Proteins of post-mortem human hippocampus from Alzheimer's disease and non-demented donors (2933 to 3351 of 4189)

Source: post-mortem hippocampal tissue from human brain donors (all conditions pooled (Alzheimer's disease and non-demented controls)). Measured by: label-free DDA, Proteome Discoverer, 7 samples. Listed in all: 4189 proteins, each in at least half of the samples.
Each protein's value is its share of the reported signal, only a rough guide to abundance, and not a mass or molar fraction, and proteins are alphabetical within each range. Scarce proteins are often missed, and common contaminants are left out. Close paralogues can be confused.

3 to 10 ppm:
- Mth938 domain-containing protein (AAMDC)
- Alanine--tRNA ligase, mitochondrial (AARS2)
- Mitochondrial potassium channel ATP-binding subunit (ABCB8)
- Acyl-coenzyme A thioesterase 2, mitochondrial (ACOT2)
- Lysosomal acid phosphatase (ACP2)
- Long-chain-fatty-acid--CoA ligase 4 (ACSL4)
- Acyl-CoA synthetase short-chain family member 3, mitochondrial (ACSS3)
- Adenylate cyclase type 9 (ADCY9)
- Adhesion G protein-coupled receptor B1 (ADGRB1)
- Adhesion G protein-coupled receptor B3 (ADGRB3)
- Adhesion G-protein coupled receptor G1 (ADGRG1)
- All-trans-retinol dehydrogenase [NAD(+)] ADH1B (ADH1B)
- Proteasomal ubiquitin receptor ADRM1 (ADRM1)
- Adenylosuccinate lyase (ADSL)
- N(4)-(beta-N-acetylglucosaminyl)-L-asparaginase (AGA)
- Protein argonaute-1 (AGO1)
- 1-acyl-sn-glycerol-3-phosphate acyltransferase gamma (AGPAT3)
- Alkyldihydroxyacetonephosphate synthase, peroxisomal (AGPS)
- A-kinase anchor protein 1, mitochondrial (AKAP1)
- A-kinase anchor protein 10, mitochondrial (AKAP10)
- Aldo-keto reductase family 7 member A3 (AKR7A3)
- Protein AMBP (AMBP)
- Anoctamin-6 (ANO6)
- Acidic leucine-rich nuclear phosphoprotein 32 family member B (ANP32B)
- Amine oxidase [copper-containing] 3 (AOC3)
- Amyloid beta precursor protein binding family B member 1 (APBB1)
- Adenomatous polyposis coli protein (APC)
- Amyloid beta precursor like protein 2 (APLP2)
- DCC-interacting protein 13-beta (APPL2)
- ADP-ribosylation factor 4 (ARF4)
- Brefeldin A-inhibited guanine nucleotide-exchange protein 2 (ARFGEF2)
- Arfaptin-2 (ARFIP2)
- Damage-control phosphatase ARMT1 (ARMT1)
- Arylsulfatase A (ARSA)
- Aspartyl/asparaginyl beta-hydroxylase (ASPH)
- Autophagy-related protein 2 homolog B (ATG2B)
- Endoplasmic reticulum transmembrane helix translocase (ATP13A1)
- ATP synthase peripheral stalk subunit F6, mitochondrial (ATP5PF)
- ATP synthase mitochondrial F1 complex assembly factor 1 (ATPAF1)
- Zinc-alpha-2-glycoprotein (AZGP1)
- BRISC and BRCA1-A complex member 2 (BABAM2)
- BAI1-associated protein 3 (BAIAP3)
- Barrier-to-autointegration factor (BANF1)
- Breast cancer anti-estrogen resistance protein 1 (BCAR1)
- Branched-chain-amino-acid aminotransferase, cytosolic (BCAT1)
- Branched-chain-amino-acid aminotransferase, mitochondrial (BCAT2)
- Branched-chain alpha-ketoacid dehydrogenase kinase (BCKDK)
- Bcl-2-like protein 2 (BCL2L2)
- Mitochondrial chaperone BCS1 (BCS1L)
- BH3-interacting domain death agonist (BID)
- Transcription factor BTF3 (BTF3)
- Mitotic checkpoint protein BUB3 (BUB3)
- Complement C1q subcomponent subunit B (C1QB)
- Complement C1q tumor necrosis factor-related protein 5 (C1QTNF5)
- C2 calcium-dependent domain-containing protein 4C (C2CD4C)
- Mitochondrial protein C2orf69 (C2orf69)
- UPF0598 protein C8orf82 (C8orf82)
- Calcium-binding protein 1 (CABP1)
- Voltage-dependent calcium channel subunit alpha-2/delta-3 (CACNA2D3)
- Probable cysteine--tRNA ligase, mitochondrial (CARS2)
- Caveolin-1 (CAV1)
- Caveolae-associated protein 2 (CAVIN2)
- Caveolae-associated protein 3 (CAVIN3)
- E3 ubiquitin-protein ligase CBL (CBL)
- Coiled-coil and C2 domain-containing protein 1B (CC2D1B)
- Coiled-coil domain-containing protein 127 (CCDC127)
- Coiled-coil domain-containing protein 43 (CCDC43)
- Coiled-coil domain-containing protein 90B, mitochondrial (CCDC90B)
- Monocyte differentiation antigen CD14 (CD14)
- Cadherin-10 (CDH10)
- Cyclin-dependent kinase 14 (CDK14)
- Cyclin-dependent kinase 18 (CDK18)
- Centromere protein V (CENPV)
- Ceramide synthase 2 (CERS2)
- Rab proteins geranylgeranyltransferase component A 1 (CHM)
- Charged multivesicular body protein 4a (CHMP4A)
- N-chimaerin (CHN1)
- Chromatin target of PRMT1 protein (CHTOP)
- Creatine kinase M-type (CKM)
- Chloride channel CLIC-like protein 1 (CLCC1)
- H(+)/Cl(-) exchange transporter 3 (CLCN3)
- Chloride intracellular channel protein 6 (CLIC6)
- Methylosome subunit pICln (CLNS1A)
- ATP-dependent Clp protease proteolytic subunit, mitochondrial (CLPP)
- CKLF-like MARVEL transmembrane domain-containing protein 5 (CMTM5)
- Cytochrome c oxidase assembly factor 7 (COA7)
- Collagen alpha-1(III) chain (COL3A1)
- Coenzyme Q-binding protein COQ10 homolog B, mitochondrial (COQ10B)
- Ubiquinone biosynthesis O-methyltransferase, mitochondrial (COQ3)
- Atypical kinase COQ8A, mitochondrial (COQ8A)
- Cytochrome c oxidase assembly protein COX20, mitochondrial (COX20)
- Copine-2 (CPNE2)
- Oxygen-dependent coproporphyrinogen-III oxidase, mitochondrial (CPOX)
- Palmitoyl thioesterase CPT1C (CPT1C)
- Casein kinase I isoform gamma-3 (CSNK1G3)
- Cleavage stimulation factor subunit 2 (CSTF2)
- Pro-cathepsin H (CTSH)
- Cathepsin Z (CTSZ)
- Cullin-4B (CUL4B)
- Protein CutA (CUTA)
- Cytohesin-2 (CYTH2)
- Aspartate--tRNA ligase, mitochondrial (DARS2)
- Netrin receptor DCC (DCC)
- Dynactin subunit 5 (DCTN5)
- Protein DDI1 homolog 2 (DDI2)
- ATP-dependent RNA helicase DDX42 (DDX42)
- Diacylglycerol kinase alpha (DGKA)
- Dehydrogenase/reductase SDR family member 4 (DHRS4)
- Disks large-associated protein 2 (DLGAP2)
- DnaJ homolog subfamily A member 4 (DNAJA4)
- Dedicator of cytokinesis protein 10 (DOCK10)
- Dedicator of cytokinesis protein 9 (DOCK9)
- Developmentally-regulated GTP-binding protein 1 (DRG1)
- Proteasome adapter and scaffold protein ECM29 (ECPAS)
- Evolutionarily conserved signaling intermediate in Toll pathway, mitochondrial (ECSIT)
- Enhancer of mRNA-decapping protein 4 (EDC4)
- Selenocysteine-specific elongation factor (EEFSEC)
- Ephrin-B3 (EFNB3)
- Eukaryotic translation initiation factor 1A, X-chromosomal (EIF1AX)
- Eukaryotic initiation factor 4A-III (EIF4A3)
- Eukaryotic translation initiation factor 5B (EIF5B)
- Echinoderm microtubule-associated protein-like 2 (EML2)
- Laforin (EPM2A)
- ELKS/Rab6-interacting/CAST family member 1 (ERC1)
- Endoplasmic reticulum resident protein 44 (ERP44)
- Endothelial cell-selective adhesion molecule (ESAM)
- 40-kDa huntingtin-associated protein (F8A1)
- FAS-associated factor 1 (FAF1)
- Protein FAM136A (FAM136A)
- Protein FAM177A1 (FAM177A1)
- Protein FAM3C (FAM3C)
- L-fucose kinase (FCSK)
- Fragile X messenger ribonucleoprotein 1 (FMR1)
- Folate receptor alpha (FOLR1)
- Folate receptor beta (FOLR2)
- Alpha-ketoglutarate-dependent dioxygenase FTO (FTO)
- FUN14 domain-containing protein 2 (FUNDC2)
- Gamma-aminobutyric acid receptor subunit alpha-3 (GABRA3)
- Gamma-aminobutyric acid receptor subunit beta-3 (GABRB3)
- Glutamate decarboxylase 1 (GAD1)
- Galactose mutarotase (GALM)
- Glyceraldehyde-3-phosphate dehydrogenase, testis-specific (GAPDHS)
- Transcriptional repressor p66-beta (GATAD2B)
- Glutamate--cysteine ligase regulatory subunit (GCLM)
- ADP-ribosylation factor-binding protein GGA1 (GGA1)
- Gamma-glutamyl hydrolase (GGH)
- Geranylgeranyl pyrophosphate synthase (GGPS1)
- Glutathione hydrolase 1 proenzyme (GGT1)
- Glutathione hydrolase 5 proenzyme (GGT5)
- PDZ domain-containing protein GIPC1 (GIPC1)
- ARF GTPase-activating protein GIT2 (GIT2)
- Glycolipid transfer protein (GLTP)
- Guanine nucleotide-binding protein G(I)/G(S)/G(O) subunit gamma-7 (GNG7)
- Golgin subfamily A member 3 (GOLGA3)
- G protein-coupled receptor kinase 6 (GRK6)
- Gasdermin-E (GSDME)
- Guanylate cyclase soluble subunit alpha-1 (GUCY1A1)
- Glycogen [starch] synthase, muscle (GYS1)
- 5'-deoxynucleotidase HDDC2 (HDDC2)
- E3 ubiquitin-protein ligase HECTD3 (HECTD3)
- Probable E3 ubiquitin-protein ligase HECTD4 (HECTD4)
- E3 ubiquitin-protein ligase HECW2 (HECW2)
- Protein HID1 (HID1)
- Protein Hikeshi (HIKESHI)
- Hydroxymethylglutaryl-CoA lyase, mitochondrial (HMGCL)
- Hydroxymethylglutaryl-CoA synthase, cytoplasmic (HMGCS1)
- Heterogeneous nuclear ribonucleoprotein A/B (HNRNPAB)
- Heterogeneous nuclear ribonucleoprotein L-like (HNRNPLL)
- Homer protein homolog 2 (HOMER2)
- Hippocalcin-like protein 1 (HPCAL1)
- Putative hydroxypyruvate isomerase (HYI)
- Islet cell autoantigen 1 (ICA1)
- Isopentenyl-diphosphate Delta-isomerase 1 (IDI1)
- Interferon-induced transmembrane protein 1 (IFITM1)
- Intraflagellar transport protein 27 homolog (IFT27)
- Insulin-like growth factor-binding protein 7 (IGFBP7)
- Immunoglobulin heavy constant gamma 4 (IGHG4)
- E3 ubiquitin-protein ligase Itchy homolog (ITCH)
- Inter-alpha-trypsin inhibitor heavy chain H4 (ITIH4)
- Integral membrane protein 2B (ITM2B)
- Bifunctional peptidase and (3S)-lysyl hydroxylase JMJD7 (JMJD7)
- Vascular endothelial growth factor receptor 2 (KDR)
- UPF0606 protein KIAA1549 (KIAA1549)
- Kinesin-associated protein 3 (KIFAP3)
- Mast/stem cell growth factor receptor Kit (KIT)
- Kinesin light chain 4 (KLC4)
- Kallikrein-6 (KLK6)
- Importin subunit alpha-4 (KPNA3)
- Kinase suppressor of Ras 2 (KSR2)
- L-2-hydroxyglutarate dehydrogenase, mitochondrial (L2HGDH)
- La-related protein 6 (LARP6)
- Probable D-lactate dehydrogenase, mitochondrial (LDHD)
- LEM domain-containing protein 2 (LEMD2)
- Leucine-rich repeat LGI family member 4 (LGI4)
- Vesicular integral-membrane protein VIP36 (LMAN2)
- G-protein coupled receptor-associated protein LMBRD2 (LMBRD2)
- LIM and cysteine-rich domains protein 1 (LMCD1)
- Leucine-rich alpha-2-glycoprotein (LRG1)
- Leucine-rich repeat-containing protein 4B (LRRC4B)
- Protein LSM14 homolog A (LSM14A)
- U6 snRNA-associated Sm-like protein LSm4 (LSM4)
- U6 snRNA-associated Sm-like protein LSm6 (LSM6)
- Putative RNA-binding protein Luc7-like 2 (LUC7L2)
- Dual specificity mitogen-activated protein kinase kinase 6 (MAP2K6)
- Mitogen-activated protein kinase 4 (MAPK4)
- Microtubule-associated serine/threonine-protein kinase 3 (MAST3)
- Metallo-beta-lactamase domain-containing protein 1 (MBLAC1)
- Methylmalonyl-CoA epimerase, mitochondrial (MCEE)
- Midkine (MDK)
- Magnesium-dependent phosphatase 1 (MDP1)
- MTOR-associated protein MEAK7 (MEAK7)
- Major facilitator superfamily domain-containing protein 6 (MFSD6)
- MICOS complex subunit MIC10 (MICOS10)
- Malonyl-CoA decarboxylase, mitochondrial (MLYCD)
- Small ribosomal subunit protein mS40 (MRPS18B)
- Small ribosomal subunit protein bS1m (MRPS28)
- Microtubule cross-linking factor 1 (MTCL1)
- Myotubularin-related protein 12 (MTMR12)
- Metaxin-3 (MTX3)
- Multivesicular body subunit 12B (MVB12B)
- Mevalonate kinase (MVK)
- E3 ubiquitin-protein ligase MYCBP2 (MYCBP2)
- Unconventional myosin-Ie (MYO1E)
- Myoferlin (MYOF)
- N-alpha-acetyltransferase 10 (NAA10)
- N-alpha-acetyltransferase 50 (NAA50)
- NAC-alpha domain-containing protein 1 (NACAD)
- BOS complex subunit NCLN (NCLN)
- NADH dehydrogenase [ubiquinone] 1 alpha subcomplex subunit 1 (NDUFA1)
- NADH dehydrogenase [ubiquinone] 1 beta subcomplex subunit 2, mitochondrial (NDUFB2)
- Adaptin ear-binding coat-associated protein 2 (NECAP2)
- Serine/threonine-protein kinase Nek9 (NEK9)
- Ribosome quality control complex subunit NEMF (NEMF)
- Neurofibromin (NF1)
- Nuclear factor 1 X-type (NFIX)
- Protein NipSnap homolog 3B (NIPSNAP3B)
- Nischarin (NISCH)
- Neuroligin-3 (NLGN3)
- Neurolysin, mitochondrial (NLN)
- Nicotinamide/nicotinic acid mononucleotide adenylyltransferase 3 (NMNAT3)
- Glycylpeptide N-tetradecanoyltransferase 2 (NMT2)
- Nucleolar and coiled-body phosphoprotein 1 (NOLC1)
- Nucleolar protein 58 (NOP58)
- NPC intracellular cholesterol transporter 1 (NPC1)
- Probable aminopeptidase NPEPL1 (NPEPL1)
- NMDA receptor synaptonuclear signaling and neuronal migration factor (NSMF)
- NT-3 growth factor receptor (NTRK3)
- Iron-sulfur cluster transfer protein NUBPL (NUBPL)
- Bis(5'-nucleosyl)-tetraphosphatase [asymmetrical] (NUDT2)
- Oxysterol-binding protein-related protein 2 (OSBPL2)
- Alpha-parvin (PARVA)
- Protein PAXX (PAXX)
- Choline-phosphate cytidylyltransferase A (PCYT1A)
- Peptide deformylase, mitochondrial (PDF)
- PDZ and LIM domain protein 3 (PDLIM3)
- [Pyruvate dehydrogenase [acetyl-transferring]]-phosphatase 1, mitochondrial (PDP1)
- PDZ domain-containing protein 11 (PDZD11)
- Peflin (PEF1)
- Peroxisomal membrane protein PEX14 (PEX14)
- Phagosome assembly factor 1 (PHAF1)
- PHD finger-like domain-containing protein 5A (PHF5A)
- Phosphorylase b kinase regulatory subunit beta (PHKB)
- Pleckstrin homology-like domain family B member 1 (PHLDB1)
- Phosphatidylinositol 4-kinase type 2-alpha (PI4K2A)
- Type 1 phosphatidylinositol 4,5-bisphosphate 4-phosphatase (PIP4P1)
- Plakophilin-2 (PKP2)
- Putative phospholipase B-like 2 (PLBD2)
- Phospholipid phosphatase-related protein type 2 (PLPPR2)
- Plexin-C1 (PLXNC1)
- Amidophosphoribosyltransferase (PPAT)
- Phosphopantothenate--cysteine ligase (PPCS)
- Liprin-alpha-1 (PPFIA1)
- Liprin-alpha-4 (PPFIA4)
- Liprin-beta-1 (PPFIBP1)
- Protein phosphatase 1G (PPM1G)
- Protoporphyrinogen oxidase (PPOX)
- Serine/threonine-protein phosphatase 2A 55 kDa regulatory subunit B delta isoform (PPP2R2D)
- Serine/threonine-protein phosphatase 2A 56 kDa regulatory subunit alpha isoform (PPP2R5A)
- Serine/threonine-protein phosphatase 2A 56 kDa regulatory subunit beta isoform (PPP2R5B)
- Serine/threonine-protein phosphatase 6 catalytic subunit (PPP6C)
- Serine/threonine-protein phosphatase 6 regulatory subunit 1 (PPP6R1)
- Protein kinase C delta type (PRKCD)
- Protein arginine N-methyltransferase 1 (PRMT1)
- Protein prune homolog 2 (PRUNE2)
- Prostamide/prostaglandin F synthase (PRXL2B)
- 26S proteasome non-ATPase regulatory subunit 5 (PSMD5)
- Phosphatidylinositol 3,4,5-trisphosphate 3-phosphatase and dual-specificity protein phosphatase PTEN (PTEN)
- Prostaglandin F2 receptor negative regulator (PTGFRN)
- Prostaglandin reductase 2 (PTGR2)
- Prostaglandin reductase 3 (PTGR3)
- Receptor-type tyrosine-protein phosphatase eta (PTPRJ)
- Paxillin (PXN)
- Queuosine 5'-phosphate N-glycosylase/hydrolase (QNG1)
- Ras-related protein Rab-15 (RAB15)
- Ras-related protein Rab-33B (RAB33B)
- Ras-related protein Rab-37 (RAB37)
- Ras-related protein Rab-39B (RAB39B)
- Ras-related protein Rab-8A (RAB8A)
- Rab5 GDP/GTP exchange factor (RABGEF1)
- Geranylgeranyl transferase type-2 subunit beta (RABGGTB)
- Guanine nucleotide exchange factor MSS4 (RABIF)
- E3 SUMO-protein ligase RanBP2 (RANBP2)
- Ran-binding protein 3 (RANBP3)
- Ran-binding protein 9 (RANBP9)
- Ras-specific guanine nucleotide-releasing factor 1 (RASGRF1)
- RNA-binding protein 3 (RBM3)
- RNA binding motif protein, X-linked-like-1 (RBMXL1)
- CapZ-interacting protein (RCSD1)
- Regulator of G-protein signaling 12 (RGS12)
- Mitochondrial Rho GTPase 2 (RHOT2)
- Ribonuclease T2 (RNASET2)
- RNA-binding protein with serine-rich domain 1 (RNPS1)
- Large ribosomal subunit protein eL28 (RPL28)
- Large ribosomal subunit protein eL33 (RPL35A)
- Dolichyl-diphosphooligosaccharide--protein glycosyltransferase subunit 2 (RPN2)
- Small ribosomal subunit protein eS24 (RPS24)
- Ribosomal protein S6 kinase alpha-3 (RPS6KA3)
- Ribosomal protein S6 kinase alpha-6 (RPS6KA6)
- RUN domain-containing protein 3A (RUNDC3A)
- Protein S100-A10 (S100A10)
- Sphingosine 1-phosphate receptor 1 (S1PR1)
- SUMO-activating enzyme subunit 1 (SAE1)
- Secretory carrier-associated membrane protein 2 (SCAMP2)
- Stearoyl-CoA desaturase 5 (SCD5)
- Selenocysteine lyase (SCLY)
- Secernin-2 (SCRN2)
- Syndecan-4 (SDC4)
- Protein SEC13 homolog (SEC13)
- Protein transport protein Sec24B (SEC24B)
- Translocation protein SEC62 (SEC62)
- Protein sel-1 homolog 1 (SEL1L)
- Semaphorin-7A (SEMA7A)
- Serpin B9 (SERPINB9)
- Glia-derived nexin (SERPINE2)
- Plasma protease C1 inhibitor (SERPING1)
- Histone-lysine N-methyltransferase SETD7 (SETD7)
- Seizure 6-like protein (SEZ6L)
- SH2B adapter protein 1 (SH2B1)
- Serine hydroxymethyltransferase, cytosolic (SHMT1)
- Sialate O-acetylesterase (SIAE)
- Sodium-dependent phosphate transporter 2 (SLC20A2)
- Mitochondrial glutamate carrier 2 (SLC25A18)
- Mitochondrial adenyl nucleotide antiporter SLC25A25 (SLC25A25)
- Mitochondrial uncoupling protein 4 (SLC25A27)
- Zinc transporter ZIP10 (SLC39A10)
- Anion exchange protein 3 (SLC4A3)
- Sodium- and chloride-dependent glycine transporter 1 (SLC6A9)
- Sarcolemmal membrane-associated protein (SLMAP)
- Histone-lysine N-methyltransferase SMYD3 (SMYD3)
- Protein-lysine N-trimethyltransferase SMYD5 (SMYD5)
- Vacuolar-sorting protein SNF8 (SNF8)
- Small nuclear ribonucleoprotein E (SNRPE)
- Sorting nexin-18 (SNX18)
- Sphingosine kinase 2 (SPHK2)
- Signal recognition particle subunit SRP68 (SRP68)
- Signal recognition particle 9 kDa protein (SRP9)
- Translocon-associated protein subunit alpha (SSR1)
- START domain-containing protein 10 (STARD10)
- Serine/threonine-protein kinase 4 (STK4)
- Steryl-sulfatase (STS)
- Inactive C-alpha-formylglycine-generating enzyme 2 (SUMF2)
- Small ubiquitin-related modifier 1 (SUMO1)
- SUN domain-containing protein 2 (SUN2)
- Switch-associated protein 70 (SWAP70)
- Synaptogyrin-2 (SYNGR2)
- Deoxyribonuclease TATDN1 (TATDN1)
- Deoxyribonuclease TATDN3 (TATDN3)
- Tax1-binding protein 1 (TAX1BP1)
- Serine/threonine-protein kinase TBK1 (TBK1)
- Transcription elongation factor A protein 1 (TCEA1)
- Transcription elongation factor A protein-like 6 (TCEAL6)
- Treacle protein (TCOF1)
- Tudor and KH domain-containing protein (TDRKH)
- Testis-expressed protein 2 (TEX2)
- Transferrin receptor protein 1 (TFRC)
- Transforming growth factor beta-1-induced transcript 1 protein (TGFB1I1)
- Thiamine-triphosphatase (THTPA)
- Mitochondrial import inner membrane translocase subunit Tim22 (TIMM22)
- Transmembrane 9 superfamily member 3 (TM9SF3)
- Calcium load-activated calcium channel (TMCO1)
- Transmembrane protein 132A (TMEM132A)
- Transmembrane protein 245 (TMEM245)
- Proton-transporting V-type ATPase complex assembly regulator TMEM9 (TMEM9)
- Thioredoxin-related transmembrane protein 2 (TMX2)
- Tensin-2 (TNS2)
- Mitochondrial import receptor subunit TOM7 homolog (TOMM7)
- Tumor protein p53-inducible protein 11 (TP53I11)
- Transformer-2 protein homolog beta (TRA2B)
- E3 ubiquitin-protein ligase TRIM32 (TRIM32)
- Hamartin (TSC1)
- TSC22 domain family protein 2 (TSC22D2)
- Tau-tubulin kinase 1 (TTBK1)
- Tetratricopeptide repeat protein 9A (TTC9)
- Tetratricopeptide repeat protein 9B (TTC9B)
- Tubulin beta-1 chain (TUBB1)
- Thioredoxin domain-containing protein 12 (TXNDC12)
- Tyrosine-protein kinase receptor TYRO3 (TYRO3)
- Splicing factor U2AF 35 kDa subunit (U2AF1)
- Ubiquitin-associated protein 1 (UBAP1)
- Ubiquitin-conjugating enzyme E2 D1 (UBE2D1)
- Putative ubiquitin-conjugating enzyme E2 N-like (UBE2NL)
- Nucleolar transcription factor 1 (UBTF)
- E3 UFM1-protein ligase 1 (UFL1)
- Uridine 5'-monophosphate synthase (UMPS)
- Vesicle transport protein USE1 (USE1)
- Ubiquitin carboxyl-terminal hydrolase 10 (USP10)
- Spermatogenesis-defective protein 39 homolog (VIPAS39)
- Vitamin K epoxide reductase complex subunit 1-like protein 1 (VKORC1L1)
- Vacuolar protein sorting-associated protein 33A (VPS33A)
- Tryptophan--tRNA ligase, mitochondrial (WARS2)
- WAS/WASL-interacting protein family member 1 (WIPF1)
- Exportin-T (XPOT)
- Tyrosine--tRNA ligase, mitochondrial (YARS2)
- Palmitoyltransferase ZDHHC5 (ZDHHC5)
- Abscission/NoCut checkpoint regulator (ZFYVE19)
- BUB3-interacting and GLEBS motif-containing protein ZNF207 (ZNF207)
- DBIRD complex subunit ZNF326 (ZNF326)
- E3 ubiquitin-protein ligase ZNRF2 (ZNRF2)
- Zinc finger Ran-binding domain-containing protein 2 (ZRANB2)